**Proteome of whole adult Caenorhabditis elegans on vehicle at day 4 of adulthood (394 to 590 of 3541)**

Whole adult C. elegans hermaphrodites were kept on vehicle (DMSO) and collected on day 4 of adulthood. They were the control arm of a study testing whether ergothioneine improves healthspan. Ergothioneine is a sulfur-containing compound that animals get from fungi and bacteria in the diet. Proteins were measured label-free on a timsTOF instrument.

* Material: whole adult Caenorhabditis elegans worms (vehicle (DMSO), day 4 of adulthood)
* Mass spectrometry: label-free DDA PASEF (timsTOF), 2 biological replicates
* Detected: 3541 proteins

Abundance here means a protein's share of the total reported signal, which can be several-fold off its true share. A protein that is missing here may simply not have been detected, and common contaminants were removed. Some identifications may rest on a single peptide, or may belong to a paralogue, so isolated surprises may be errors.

* faah-2 fatty acid amide hydrolase [Q17447]	0.049%
* ttr-15 Transthyretin-like protein 15 [Q22288]	0.049%
* sdhb-1 Succinate dehydrogenase [ubiquinone] iron-sulfur subunit, mitochondrial [Q09545]	0.049%
* dpyd-1 Dihydropyrimidine dehydrogenase [NADP(+)] [Q18164]	0.049%
* cct-2 T-complex protein 1 subunit beta [P47207]	0.049%
* cox-6A Cytochrome c oxidase subunit 6A, mitochondrial [Q20779]	0.049%
* CELE_F47G3.4 TIL domain-containing protein [G4S7A1]	0.049%
* sucl-1 Succinate--CoA ligase [ADP/GDP-forming] subunit alpha, mitochondrial [P53596]	0.049%
* cpg-2 Chondroitin proteoglycan-2 [P41996]	0.048%
* arp-1 Actin [Q9NA98]	0.048%
* bckd-1b 2-oxoisovalerate dehydrogenase subunit beta, mitochondrial [Q93619]	0.048%
* hel-1 Spliceosome RNA helicase DDX39B homolog [Q18212]	0.048%
* sqd-1 RRM domain-containing protein [Q8MXR6]	0.048%
* fipr-21 FIP (Fungus-Induced Protein) Related [Q20277]	0.048%
* pqn-52 DUF1080 domain-containing protein [G4SL51]	0.048%
* pam-1 Puromycin-sensitive aminopeptidase [Q4TT88]	0.047%
* lrp-1 Low-density lipoprotein receptor-related protein [Q04833]	0.047%
* col-184 Nematode cuticle collagen N-terminal domain-containing protein [I2HA94]	0.047%
* CELE_T27E9.2 Cytochrome b-c1 complex subunit 6 [O45864]	0.047%
* ran-1 GTP-binding nuclear protein ran-1 [O17915]	0.047%
* gsr-1 Glutathione reductase, mitochondrial [Q93379]	0.047%
* aco-1 Cytoplasmic aconitate hydratase [Q23500]	0.047%
* pas-2 Proteasome subunit alpha type-2 [Q27488]	0.046%
* eif-3.H Eukaryotic translation initiation factor 3 subunit H [O01974]	0.046%
* rpl-29 60S ribosomal protein L29 [O45226]	0.046%
* trap-4 Translocon-associated protein subunit delta [Q9U238]	0.046%
* ret-1 Reticulon-like protein [G5EDI2]	0.046%
* lec-2 Galectin [G5EGB1]	0.046%
* nmy-2 Myosin-11 [G5EBY3]	0.045%
* mix-1 Mitotic chromosome and X-chromosome-associated protein mix-1 [Q09591]	0.045%
* cct-6 T-complex protein 1 subunit zeta [P46550]	0.045%
* F38B2.4 Adenylate kinase isoenzyme 1 [Q20140]	0.045%
* ilys-5 lysozyme [A0A0K3AYJ1]	0.044%
* cct-8 T-complex protein 1 subunit theta [Q9N358]	0.044%
* lmn-1 Lamin-1 [Q21443]	0.044%
* cct-4 T-complex protein 1 subunit delta [P47208]	0.044%
* ssb-1 Lupus La protein [O01806]	0.044%
* sti-1 Stress-induced-phosphoprotein 1 [O16259]	0.043%
* CELE_F29B9.11 Cytochrome c oxidase polypeptide VIIc [Q9GYI1]	0.043%
* ZC434.8 Probable arginine kinase ZC434.8 [Q27535]	0.043%
* acdh-12 Very long-chain specific acyl-CoA dehydrogenase, mitochondrial [Q19057]	0.043%
* vha-16 V-type proton ATPase subunit [Q95YD5]	0.043%
* ipgm-1 2,3-bisphosphoglycerate-independent phosphoglycerate mutase [G5EFZ1]	0.043%
* ttr-46 Transthyretin-like protein 46 [Q22285]	0.043%
* chc-1 Probable clathrin heavy chain 1 [P34574]	0.042%
* pas-1 Proteasome subunit alpha type-6 [O17586]	0.042%
* garr-1 Probable H/ACA ribonucleoprotein complex subunit 1-like protein [Q9TYK1]	0.042%
* pfkb-1.1 6-phosphofructo-2-kinase domain-containing protein [Q9N590]	0.042%
* rpt-5 26S protease regulatory subunit 6A [O76371]	0.042%
* fkb-6 peptidylprolyl isomerase [O45418]	0.042%
* lap-1 Leucine aminopeptidase 1 [P34629]	0.042%
* hsp-4 Endoplasmic reticulum chaperone BiP homolog [P20163]	0.042%
* eif-2alpha Eukaryotic translation initiation factor 2 subunit 1 [Q9BKU3]	0.042%
* daf-22 Non-specific lipid-transfer protein-like 2 [G5EDP2]	0.042%
* imb-3 Importin N-terminal domain-containing protein [Q9N5V3]	0.042%
* nduv-2 Probable NADH dehydrogenase [ubiquinone] flavoprotein 2, mitochondrial [Q20719]	0.042%
* ZK550.6 Probable phytanoyl-CoA dioxygenase [O62515]	0.042%
* ima-2 Importin subunit alpha-2 [P91276]	0.041%
* dbt-1 Lipoamide acyltransferase component of branched-chain alpha-keto acid dehydrogenase complex, mitochondrial [Q23571]	0.041%
* T25B9.9 6-phosphogluconate dehydrogenase, decarboxylating [Q17761]	0.041%
* myo-3 Myosin-3 [P12844]	0.041%
* pbs-7 Proteasome subunit beta [P90868]	0.041%
* hadb-1 Probable 3-ketoacyl-CoA thiolase [P34255]	0.041%
* amph-1 Amphiphysin [Q21004]	0.04%
* nduf-5 NADH dehydrogenase [ubiquinone] iron-sulfur protein 5 [Q9N3D9]	0.04%
* cyn-3 Peptidyl-prolyl cis-trans isomerase 3 [P52011]	0.04%
* lem-2 LEM protein 2 [Q9XTB5]	0.04%
* cpi-2 Cystatin cpi-2 [G5ECM9]	0.04%
* tufm-1 Elongation factor Tu, mitochondrial [G5ECM6]	0.04%
* unc-89 Muscle M-line assembly protein unc-89 [A0A2C9C2S8]	0.039%
* dhs-12 NAD(P)-binding protein [G5EG13]	0.039%
* CELE_F55B11.2 DUF19 domain-containing protein [O17891]	0.039%
* pgm-1 phosphoglucomutase (alpha-D-glucose-1,6-bisphosphate-dependent) [Q21742]	0.039%
* qdpr-1 Dihydropteridine reductase [Q9XVJ3]	0.039%
* gfi-1 ET module [Q94246]	0.039%
* acdh-3 Short/branched chain specific acyl-CoA dehydrogenase, mitochondrial [O44549]	0.039%
* ftt-2 14-3-3-like protein 2 [Q20655]	0.039%
* C30G12.2 DeHydrogenases, Short chain [Q09486]	0.039%
* mrpl-34 Large ribosomal subunit protein mL43 [O02220]	0.039%
* CELE_T19B10.2 DUF19 domain-containing protein [Q22562]	0.038%
* mup-2 Troponin T [Q27371]	0.038%
* cpz-1 Cathepsin Z-1 [G5EGP8]	0.038%
* cct-1 T-complex protein 1 subunit alpha [P41988]	0.038%
* phdh-1 D-3-phosphoglycerate dehydrogenase [O17626]	0.038%
* adss-1 Adenylosuccinate synthetase [P91134]	0.038%
* kars-1 Lysine--tRNA ligase [Q22099]	0.038%
* cmd-1 Calmodulin [O16305]	0.038%
* CELE_W10C8.5 arginine kinase [O45011]	0.038%
* rpn-1 26S proteasome non-ATPase regulatory subunit 2 [Q9GZH5]	0.038%
* his-3 Histone H2A [P09588]	0.038%
* cox-4 Cytochrome c oxidase subunit 4 [Q9U329]	0.038%
* CELE_F25E2.2 Abnormal cell migration protein 18-like fibronectin type I domain-containing protein [G4SF79]	0.038%
* sdha-1 Succinate dehydrogenase [ubiquinone] flavoprotein subunit, mitochondrial [Q09508]	0.038%
* K12H4.7 Putative serine protease K12H4.7 [P34528]	0.038%
* anat-1 N-acetyltransferase domain-containing protein [G4S185]	0.038%
* epi-1 Laminin-like protein epi-1 [Q21313]	0.038%
* maoc-1 MaoC-like domain-containing protein [Q19058]	0.038%
* cpr-9 Peptidase C1A papain C-terminal domain-containing protein [Q20950]	0.037%
* rpn-8 26S proteasome non-ATPase regulatory subunit 7 [O61792]	0.037%
* copb-2 Probable coatomer subunit beta' [Q20168]	0.037%
* eif-2bbeta Translation initiation factor eIF2B subunit beta [Q9XWD5]	0.037%
* kin-2 cAMP-dependent protein kinase regulatory subunit [P30625]	0.037%
* mlc-5 Myosin-2 essential light chain [Q9XVI9]	0.037%
* paa-1 Probable serine/threonine-protein phosphatase PP2A regulatory subunit [Q09543]	0.037%
* B0250.5 Probable 3-hydroxyisobutyrate dehydrogenase, mitochondrial [Q9XTI0]	0.037%
* fip-5 Fungus-Induced Protein [Q20276]	0.037%
* lec-4 Galectin [Q18625]	0.037%
* ndub-11 NADH dehydrogenase [ubiquinone] 1 beta subcomplex subunit 11, mitochondrial [O44509]	0.037%
* hprt-1 Hypoxanthine phosphoribosyltransferase [Q9NF11]	0.037%
* Y37D8A.2 Putative phospholipase B-like 1 [Q9XWV2]	0.037%
* acdh-7 Medium-chain specific acyl-CoA dehydrogenase, mitochondrial [Q22781]	0.037%
* T19H12.2 Acidic leucine-rich nuclear phosphoprotein 32-related protein 2 [O01615]	0.037%
* cct-3 T-complex protein 1 subunit gamma [Q9N4J8]	0.037%
* CELE_Y47G6A.33 C6 domain-containing protein [A5A8P5]	0.037%
* immt-1 MICOS complex subunit MIC60-1 [Q22505]	0.037%
* bckd-1A 2-oxoisovalerate dehydrogenase subunit alpha, mitochondrial [O45924]	0.037%
* gln-3 Glutamine synthetase [Q9U307]	0.037%
* K02F3.2 Probable calcium-binding mitochondrial carrier K02F3.2 [Q21153]	0.036%
* fkb-1 peptidylprolyl isomerase [Q20107]	0.036%
* snr-5 Probable small nuclear ribonucleoprotein F [P34659]	0.036%
* pbs-2 Proteasome subunit beta [O62102]	0.036%
* ttx-7 Inositol monophosphatase ttx-7 [Q19420]	0.036%
* CELE_H06I04.3 Putative rRNA methyltransferase [Q9N5N9]	0.036%
* men-1 Malic enzyme [Q9U296]	0.036%
* nuo-2 NADH dehydrogenase [ubiquinone] iron-sulfur protein 3, mitochondrial [Q86NC2]	0.036%
* C32D5.8 protein-disulfide reductase [Q65ZJ7]	0.036%
* sucl-2 Succinate--CoA ligase [ADP/GDP-forming] subunit alpha, mitochondrial [O02642]	0.036%
* rbm-26 C3H1-type domain-containing protein [A0A2K5ATS7]	0.035%
* phb-2 Mitochondrial prohibitin complex protein 2 [P50093]	0.035%
* lys-4 LYSozyme [Q20964]	0.035%
* C16A3.5 NADH dehydrogenase [ubiquinone] 1 beta subcomplex subunit 9 [Q18036]	0.035%
* hacl-1 2-hydroxyacyl-CoA lyase [Q17474]	0.035%
* Y92H12BR.3 Uncharacterized protein Y92H12BR.3 [Q9BPN8]	0.035%
* hpo-19 NADH-cytochrome b5 reductase [O16521]	0.035%
* CELE_R05H5.3 protein-disulfide reductase [Q21763]	0.034%
* ifd-2 Intermediate filament protein ifd-2 [Q19782]	0.034%
* gmpr-1 GMP reductase [O16294]	0.034%
* snr-2 Probable small nuclear ribonucleoprotein-associated protein B [P91918]	0.034%
* ucr-2.2 Peptidase M16 N-terminal domain-containing protein [Q22370]	0.034%
* CELE_T12G3.4 Strictosidine synthase conserved region domain-containing protein [Q22437]	0.034%
* C29F7.3 UMP-CMP kinase 1 [O17622]	0.034%
* ttr-50 Transthyretin-like family protein [G5EE48]	0.034%
* aars-2 Alanine--tRNA ligase, cytoplasmic [O01541]	0.034%
* rars-1 Probable arginine--tRNA ligase, cytoplasmic [Q19825]	0.034%
* vps-35 Vacuolar protein sorting-associated protein 35 [Q21053]	0.033%
* F09E5.3 Putative deoxyribose-phosphate aldolase [Q19264]	0.033%
* tbb-1 Tubulin beta chain [O17921]	0.033%
* app-1 Xaa-Pro aminopeptidase app-1 [O44750]	0.033%
* F54A3.5 MICOS complex subunit Mic10 [Q9N4K0]	0.033%
* fah-1 Fumarylacetoacetase [Q94272]	0.033%
* egl-45 Eukaryotic translation initiation factor 3 subunit A [P34339]	0.033%
* laf-1 ATP-dependent RNA helicase laf-1 [D0PV95]	0.033%
* unc-44 Trans-sialidase [Q17489]	0.033%
* B0272.3 Probable 3-hydroxyacyl-CoA dehydrogenase B0272.3 [P41938]	0.033%
* nra-4 Nicotinic receptor-associated protein 4 [H2KYE0]	0.033%
* hip-1 STI1 domain-containing protein [G5EE04]	0.033%
* CELE_Y39B6A.1 Histidine-rich glycoprotein-like [Q9NES7]	0.033%
* ife-1 Eukaryotic translation initiation factor 4E-1 [O45551]	0.033%
* nex-3 Annexin [Q27473]	0.033%
* nucl-1 Nucleolin homolog 1 [O45181]	0.032%
* eif-2gamma protein-synthesizing GTPase [Q95XR0]	0.032%
* acdh-9 Isobutyryl-CoA dehydrogenase, mitochondrial [Q95YB2]	0.032%
* nuo-4 NADH dehydrogenase [ubiquinone] 1 alpha subcomplex subunit 10, mitochondrial [Q21233]	0.032%
* erfa-3 Tr-type G domain-containing protein [O45622]	0.032%
* nspg-14 DUF19 domain-containing protein [Q95Y29]	0.032%
* myo-2 Myosin-2 [P12845]	0.032%
* kynu-1 Kynureninase [Q18026]	0.032%
* unc-60 Actin-depolymerizing factor 2, isoform c [Q07749]	0.032%
* sod-2 Superoxide dismutase [Mn] 1, mitochondrial [P31161]	0.032%
* rpt-3 Probable 26S proteasome regulatory subunit 6B [P46502]	0.032%
* sars-1 Probable serine--tRNA ligase, cytoplasmic [Q18678]	0.032%
* let-767 Very-long-chain 3-oxooacyl-coA reductase let-767 [Q09517]	0.032%
* CELE_K07E3.4 formate--tetrahydrofolate ligase [Q21284]	0.032%
* CELE_F42A10.5 Protein CDV3 homolog [Q20310]	0.032%
* hrpr-1 RRM domain-containing protein [Q9NLD1]	0.031%
* pbs-4 Proteasome subunit beta type-2 [P91477]	0.031%
* rpn-13 Proteasomal ubiquitin receptor ADRM1 homolog [A0A2K5ATW5]	0.031%
* cpn-4 Calponin-homology (CH) domain-containing protein [O44727]	0.031%
* CELE_ZK829.7 Enoyl reductase (ER) domain-containing protein [Q23624]	0.031%
* CELE_F55H12.4 DB domain-containing protein [P90889]	0.031%
* ndua-7 NADH dehydrogenase [ubiquinone] 1 alpha subcomplex subunit 7 [O02267]	0.031%
* erfa-1 Eukaryotic peptide chain release factor subunit 1 [O16520]	0.031%
* mif-2 MIF-like protein mif-2 [G3MU38]	0.031%
* asg-2 Probable ATP synthase subunit g 2, mitochondrial [Q18803]	0.031%
* kola-4 VWFA domain-containing protein [Q9XUT9]	0.031%
* irg-7 Protein irg-7 [A0A131MBU3]	0.031%
* hsp-25 SHSP domain-containing protein [Q17849]	0.031%
* F37H8.5 GILT-like protein F37H8.5 [O17861]	0.031%
* tbca-1 Tubulin-specific chaperone A [Q95XR1]	0.031%
* lys-7 Lysozyme-like protein 7 [O16202]	0.031%
* pgl-3 Guanyl-specific ribonuclease pgl-3 [G5EBV6]	0.031%
* tfg-1 Protein tfg-1 [Q9U1W1]	0.031%
* unc-22 non-specific serine/threonine protein kinase [H2FLH2]	0.031%
* dct-18 DAF-16/FOXO Controlled, germline Tumor affecting [O62277]	0.031%
* usp-5 Ubiquitin carboxyl-terminal hydrolase [P91502]	0.031%
* fars-3 Phenylalanine--tRNA ligase beta subunit [Q19713]	0.031%
* aagr-3 Glucosidase II subunit alpha [Q9U3F8]	0.03%